== Cell cycle control protein (TMEM30B), Sus scrofa [A0A4X1WCS0] ==

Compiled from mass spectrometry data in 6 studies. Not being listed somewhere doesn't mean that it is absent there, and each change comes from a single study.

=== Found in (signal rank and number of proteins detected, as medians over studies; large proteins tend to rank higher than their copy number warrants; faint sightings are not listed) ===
anterior pituitary cells [no. 2000 of 6400 (1 study)]
pituitary gland [no. 2400 of 6400 (1 study)]
pancreatic ductal organoids [no. 3100 of 8300 (1 study)]
pancreas [no. 3200 of 6500 (2 studies, 2800 to 3700)]

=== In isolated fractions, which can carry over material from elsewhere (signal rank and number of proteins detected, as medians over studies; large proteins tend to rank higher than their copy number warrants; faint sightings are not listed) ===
gastric parietal cells, stimulation-associated vesicles [no. 700 of 2400 (1 study)]